Proteome of human THP-1 monocytic cells cultured briefly in native human plasma (rows 1–396 of 2773)

THP-1 is a cell line from acute monocytic leukaemia that is widely used as a model of human monocytes. Here the cells were kept for 3 hours in RPMI medium with 10% plasma from healthy volunteers instead of animal serum. The plasma was untreated, so it kept its cell-free DNA, the fragmented DNA released into blood mostly by dying cells.

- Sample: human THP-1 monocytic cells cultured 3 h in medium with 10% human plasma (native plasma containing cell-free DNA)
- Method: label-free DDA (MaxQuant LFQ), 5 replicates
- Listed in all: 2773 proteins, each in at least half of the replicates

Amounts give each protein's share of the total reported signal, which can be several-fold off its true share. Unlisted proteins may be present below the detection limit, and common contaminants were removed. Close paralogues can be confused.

| rank | gene | amount (ppm) |
| --- | --- | --- |
| 1 | ACTG1 | 55000 |
| 2 | H2BC14/H2BC15/H2BC9/… | 33000 |
| 3 | EEF1A1/EEF1A1P5 | 30000 |
| 4 | HSP90AB1 | 23000 |
| 5 | TUBA1B | 20000 |
| 6 | H4C1 | 19000 |
| 7 | TUBB4B | 13000 |
| 8 | GAPDH | 13000 |
| 9 | NCL | 13000 |
| 10 | CALR | 12000 |
| 11 | CAP1 | 12000 |
| 12 | HSPA8 | 11000 |
| 13 | MYH9 | 11000 |
| 14 | HSP90B1 | 9000 |
| 15 | HSPD1 | 8800 |
| 16 | ENO1 | 8600 |
| 17 | HNRNPU | 8600 |
| 18 | PKM | 7500 |
| 19 | ATP5F1B | 7100 |
| 20 | HSPA5 | 6100 |
| 21 | TUBB | 6000 |
| 22 | HSP90AA1 | 6000 |
| 23 | CES1 | 4800 |
| 24 | CLTC | 4800 |
| 25 | EEF2 | 4600 |
| 26 | TLN1 | 4500 |
| 27 | P4HB | 4500 |
| 28 | HNRNPC | 4300 |
| 29 | FLNA | 4200 |
| 30 | LCP1 | 3900 |
| 31 | PFN1 | 3900 |
| 32 | PPIA | 3900 |
| 33 | PDIA3 | 3900 |
| 34 | CANX | 3800 |
| 35 | FASN | 3800 |
| 36 | HSPA9 | 3700 |
| 37 | CFL1 | 3600 |
| 38 | ATP5F1A | 3400 |
| 39 | ACTN1 | 3300 |
| 40 | MSN | 3200 |
| 41 | XRCC5 | 3200 |
| 42 | HNRNPA1/HNRNPA1L2 | 3100 |
| 43 | PRKDC | 3100 |
| 44 | LDHB | 3100 |
| 45 | XRCC6 | 3000 |
| 46 | PARP1 | 2900 |
| 47 | PPIB | 2700 |
| 48 | HNRNPA2B1 | 2500 |
| 49 | ARHGDIB | 2400 |
| 50 | RPN1 | 2400 |
| 51 | TPI1 | 2400 |
| 52 | TKT | 2400 |
| 53 | RPN2 | 2400 |
| 54 | PDIA6 | 2400 |
| 55 | DYNC1H1 | 2300 |
| 56 | SYNCRIP | 2300 |
| 57 | HNRNPA3 | 2300 |
| 58 | MDH2 | 2300 |
| 59 | MCM3 | 2300 |
| 60 | ACLY | 2300 |
| 61 | H2AC6/H2AC25/H2AC4 | 2200 |
| 62 | DHX9 | 2200 |
| 63 | NPM1 | 2200 |
| 64 | GANAB | 2200 |
| 65 | TKTL1 | 2200 |
| 66 | IQGAP1 | 2200 |
| 67 | ALDOA | 2200 |
| 68 | FERMT3 | 2100 |
| 69 | EIF4A1 | 2100 |
| 70 | RACK1 | 2100 |
| 71 | CLIC1 | 2100 |
| 72 | HNRNPH1 | 2000 |
| 73 | WDR1 | 2000 |
| 74 | TRIM28 | 2000 |
| 75 | H3C15 | 2000 |
| 76 | ANP32A | 1900 |
| 77 | CCT4 | 1900 |
| 78 | CCT2 | 1900 |
| 79 | PGK1 | 1900 |
| 80 | AARS1 | 1900 |
| 81 | RPS27A/UBA52/UBB/… | 1900 |
| 82 | CCT8 | 1800 |
| 83 | HNRNPK | 1800 |
| 84 | SRSF1 | 1800 |
| 85 | SNRNP200 | 1800 |
| 86 | RNH1 | 1800 |
| 87 | EEF1G | 1800 |
| 88 | TOP2B | 1800 |
| 89 | EPRS1 | 1800 |
| 90 | GDI2 | 1700 |
| 91 | RPS8 | 1700 |
| 92 | GSTP1 | 1700 |
| 93 | TCP1 | 1700 |
| 94 | CCT3 | 1700 |
| 95 | ACTN4 | 1700 |
| 96 | RPL4 | 1700 |
| 97 | HMGB1 | 1600 |
| 98 | NACA | 1600 |
| 99 | NUP210 | 1600 |
| 100 | RPL5 | 1600 |
| 101 | MCM2 | 1600 |
| 102 | ESYT1 | 1600 |
| 103 | CCT5 | 1600 |
| 104 | CAT | 1600 |
| 105 | RBBP4 | 1600 |
| 106 | TUBB8 | 1600 |
| 107 | HNRNPM | 1600 |
| 108 | MCM5 | 1600 |
| 109 | H1-5 | 1500 |
| 110 | LONP1 | 1500 |
| 111 | LRPPRC | 1500 |
| 112 | DDX21 | 1500 |
| 113 | RPL3 | 1500 |
| 114 | PRPF8 | 1500 |
| 115 | HYOU1 | 1500 |
| 116 | VCP | 1500 |
| 117 | RAB7A | 1400 |
| 118 | HNRNPD | 1400 |
| 119 | LMNB1 | 1400 |
| 120 | HSPA1B/HSPA1A | 1400 |
| 121 | ARF1 | 1400 |
| 122 | ANP32E | 1400 |
| 123 | DDX39B | 1400 |
| 124 | PDIA4 | 1400 |
| 125 | HADHA | 1400 |
| 126 | RPS7 | 1400 |
| 127 | U2AF2 | 1400 |
| 128 | KPNB1 | 1400 |
| 129 | PTMA | 1300 |
| 130 | LGALS1 | 1300 |
| 131 | RPLP0/RPLP0P6 | 1300 |
| 132 | RPL7 | 1300 |
| 133 | DDOST | 1300 |
| 134 | ANXA6 | 1300 |
| 135 | PGAM1 | 1300 |
| 136 | H1-4 | 1300 |
| 137 | WARS1 | 1300 |
| 138 | SF3B3 | 1300 |
| 139 | PGD | 1300 |
| 140 | NARS1 | 1300 |
| 141 | DDX5 | 1300 |
| 142 | SSB | 1200 |
| 143 | CCT6A | 1200 |
| 144 | EFTUD2 | 1200 |
| 145 | PHGDH | 1200 |
| 146 | RPL9 | 1200 |
| 147 | ACTR3 | 1200 |
| 148 | HSPH1 | 1200 |
| 149 | UGGT1 | 1200 |
| 150 | RCC2 | 1200 |
| 151 | TUFM | 1200 |
| 152 | VDAC1 | 1200 |
| 153 | RPL18 | 1200 |
| 154 | COPA | 1200 |
| 155 | MACROH2A1 | 1200 |
| 156 | RPS4X | 1200 |
| 157 | MCM4 | 1200 |
| 158 | LMAN2 | 1200 |
| 159 | NAP1L1 | 1200 |
| 160 | CORO1A | 1200 |
| 161 | MATR3 | 1200 |
| 162 | HSPA4 | 1100 |
| 163 | MCM7 | 1100 |
| 164 | PFKP | 1100 |
| 165 | C1QBP | 1100 |
| 166 | RPS3 | 1100 |
| 167 | NUP205 | 1100 |
| 168 | SFPQ | 1100 |
| 169 | IDH2 | 1100 |
| 170 | DDX17 | 1100 |
| 171 | IMPDH2 | 1100 |
| 172 | LDHA | 1100 |
| 173 | HNRNPL | 1100 |
| 174 | SRSF7 | 1100 |
| 175 | GNAI2 | 1100 |
| 176 | RHOA | 1100 |
| 177 | IARS1 | 1100 |
| 178 | RAN | 1100 |
| 179 | CTPS1 | 1000 |
| 180 | ANXA5 | 1000 |
| 181 | PCNA | 1000 |
| 182 | COMT | 1000 |
| 183 | AHCY | 1000 |
| 184 | CCT7 | 1000 |
| 185 | CAPZA1 | 1000 |
| 186 | EIF3B | 990 |
| 187 | ILF2 | 990 |
| 188 | SF3B1 | 990 |
| 189 | EIF3A | 980 |
| 190 | HSP90AB2P | 980 |
| 191 | VARS1 | 970 |
| 192 | ATIC | 960 |
| 193 | ATP1A1 | 960 |
| 194 | PABPC1 | 960 |
| 195 | RAB1B | 950 |
| 196 | ITGB2 | 950 |
| 197 | RPL22 | 940 |
| 198 | RPS17 | 940 |
| 199 | VDAC2 | 930 |
| 200 | MCM6 | 910 |
| 201 | ALDH2 | 910 |
| 202 | PRDX3 | 910 |
| 203 | RPS6 | 900 |
| 204 | HLA-A | 900 |
| 205 | PRPF19 | 890 |
| 206 | EZR | 890 |
| 207 | CHERP | 890 |
| 208 | PTGES3 | 880 |
| 209 | ECH1 | 880 |
| 210 | ZMPSTE24 | 870 |
| 211 | NONO | 860 |
| 212 | UBA1 | 860 |
| 213 | HNRNPDL | 850 |
| 214 | PAICS | 850 |
| 215 | HSPB1 | 850 |
| 216 | RPL7A | 850 |
| 217 | TOP1 | 840 |
| 218 | CHD4 | 840 |
| 219 | RPL10 | 840 |
| 220 | GNB1 | 840 |
| 221 | CACYBP | 840 |
| 222 | GART | 830 |
| 223 | LRRC59 | 830 |
| 224 | RUVBL1 | 830 |
| 225 | RAP1B/RAP1BL | 820 |
| 226 | PYGL | 810 |
| 227 | NOP56 | 810 |
| 228 | RUVBL2 | 810 |
| 229 | PA2G4 | 810 |
| 230 | YBX1 | 800 |
| 231 | COPB1 | 800 |
| 232 | XPO1 | 790 |
| 233 | TARS1 | 790 |
| 234 | PTPN6 | 790 |
| 235 | HNRNPR | 780 |
| 236 | YWHAE | 780 |
| 237 | SRSF3 | 780 |
| 238 | ACTR2 | 780 |
| 239 | SUPT16H | 780 |
| 240 | LARS1 | 780 |
| 241 | TUBB6 | 780 |
| 242 | MYO1G | 770 |
| 243 | SSRP1 | 770 |
| 244 | DARS1 | 770 |
| 245 | EIF3D | 760 |
| 246 | MDH1 | 760 |
| 247 | ARPC1B | 760 |
| 248 | TRAP1 | 760 |
| 249 | EIF4G1 | 750 |
| 250 | SND1 | 750 |
| 251 | TOP2A | 740 |
| 252 | IGF2R | 740 |
| 253 | NASP | 730 |
| 254 | PRDX1 | 730 |
| 255 | TPM4 | 720 |
| 256 | PRDX6 | 720 |
| 257 | HCLS1 | 720 |
| 258 | GARS1 | 710 |
| 259 | COPB2 | 710 |
| 260 | SLC25A6 | 710 |
| 261 | ANP32B | 700 |
| 262 | DDB1 | 700 |
| 263 | EIF3C/EIF3CL | 700 |
| 264 | PLEK | 700 |
| 265 | GPI | 690 |
| 266 | DHX15 | 690 |
| 267 | PTBP1 | 690 |
| 268 | EIF5A/EIF5AL1 | 680 |
| 269 | SET/SETSIP | 680 |
| 270 | RPS3A | 670 |
| 271 | CALM1 | 670 |
| 272 | ARPC2 | 670 |
| 273 | SHMT2 | 660 |
| 274 | ASS1 | 650 |
| 275 | PCBP2 | 650 |
| 276 | PSAT1 | 650 |
| 277 | NNT | 650 |
| 278 | VIM | 650 |
| 279 | BSG | 640 |
| 280 | SLC3A2 | 640 |
| 281 | SUB1 | 630 |
| 282 | GSN | 630 |
| 283 | PREP | 630 |
| 284 | KARS1 | 630 |
| 285 | PFKL | 620 |
| 286 | SRRM2 | 620 |
| 287 | MYO1F | 620 |
| 288 | SEC63 | 620 |
| 289 | RPL17 | 620 |
| 290 | CAD | 610 |
| 291 | SRSF2 | 610 |
| 292 | RPL27 | 610 |
| 293 | ACO2 | 610 |
| 294 | SF3B2 | 610 |
| 295 | GMPS | 610 |
| 296 | RPS24 | 600 |
| 297 | RAB5C | 600 |
| 298 | SPTBN1 | 590 |
| 299 | MTHFD1 | 590 |
| 300 | TPT1 | 590 |
| 301 | CTSG | 590 |
| 302 | RPSA | 580 |
| 303 | FABP5 | 580 |
| 304 | GLUD1/GLUD2 | 580 |
| 305 | ADH5 | 580 |
| 306 | NOMO3/NOMO2 | 580 |
| 307 | ERP29 | 580 |
| 308 | HNRNPF | 570 |
| 309 | SDHA | 560 |
| 310 | SERPINB1 | 560 |
| 311 | DLD | 560 |
| 312 | PSPC1 | 560 |
| 313 | UBA2 | 550 |
| 314 | PSMA5 | 550 |
| 315 | RPL15 | 550 |
| 316 | DDX3X | 550 |
| 317 | RPL21 | 550 |
| 318 | IPO5 | 540 |
| 319 | COPG1 | 540 |
| 320 | RBM39 | 540 |
| 321 | ARHGEF2 | 540 |
| 322 | FKBP4 | 540 |
| 323 | TPM3 | 540 |
| 324 | PRMT1 | 530 |
| 325 | HADHB | 520 |
| 326 | SMC3 | 520 |
| 327 | FSCN1 | 520 |
| 328 | HSD17B4 | 520 |
| 329 | PHB2 | 520 |
| 330 | ALDOC | 520 |
| 331 | PSMD2 | 520 |
| 332 | RPL6 | 520 |
| 333 | CBX5 | 510 |
| 334 | PNP | 510 |
| 335 | TMPO | 510 |
| 336 | PSMD1 | 500 |
| 337 | HNRNPUL1 | 500 |
| 338 | RPS9 | 500 |
| 339 | NPEPPS | 500 |
| 340 | SAMHD1 | 490 |
| 341 | PSMC5 | 490 |
| 342 | SMC1A | 490 |
| 343 | EIF6 | 490 |
| 344 | RPS23 | 490 |
| 345 | RPS2 | 490 |
| 346 | PPT1 | 490 |
| 347 | HAT1 | 490 |
| 348 | TBC1D15 | 490 |
| 349 | CKB | 490 |
| 350 | USP5 | 490 |
| 351 | DOCK2 | 490 |
| 352 | CSE1L | 490 |
| 353 | TPR | 480 |
| 354 | RPL8 | 480 |
| 355 | SEC23B | 480 |
| 356 | TPP2 | 480 |
| 357 | ATP2A2 | 480 |
| 358 | AGPS | 480 |
| 359 | RPL14 | 480 |
| 360 | RPL27A | 480 |
| 361 | NOP58 | 470 |
| 362 | CAND1 | 470 |
| 363 | ARHGDIA | 470 |
| 364 | SUPT5H | 470 |
| 365 | SMARCA5 | 470 |
| 366 | HSPE1 | 470 |
| 367 | EPB41L2 | 470 |
| 368 | PHB1 | 470 |
| 369 | VCL | 470 |
| 370 | CS | 470 |
| 371 | PSMA6 | 470 |
| 372 | RPS14 | 470 |
| 373 | ILF3 | 470 |
| 374 | CHI3L1 | 470 |
| 375 | ERAP1 | 470 |
| 376 | ACIN1 | 470 |
| 377 | SERPINH1 | 460 |
| 378 | RPL11 | 460 |
| 379 | RPL13 | 460 |
| 380 | TRA2B | 460 |
| 381 | RSL1D1 | 460 |
| 382 | ATP5F1C | 460 |
| 383 | PRKCSH | 460 |
| 384 | LMAN1 | 460 |
| 385 | INPP5D | 450 |
| 386 | PDCD6IP | 450 |
| 387 | RBM8A | 450 |
| 388 | CAPZB | 450 |
| 389 | CDC37 | 450 |
| 390 | HDAC2 | 440 |
| 391 | FLNB | 440 |
| 392 | NME1 | 440 |
| 393 | ARPC4 | 440 |
| 394 | CTSD | 440 |
| 395 | RARS1 | 430 |
| 396 | RPA1 | 430 |

Cytoskeletal proteins, histones, translation factors, chaperones and glycolytic enzymes dominate the top of the list, as expected for a proliferating cell line. Leukocyte proteins such as plastin-2 (LCP1) and Rho GDP-dissociation inhibitor 2 (ARHGDIB) reflect the line's haematopoietic origin. Because the cells were bathed in plasma, some plasma proteins may have been carried over into the lysate.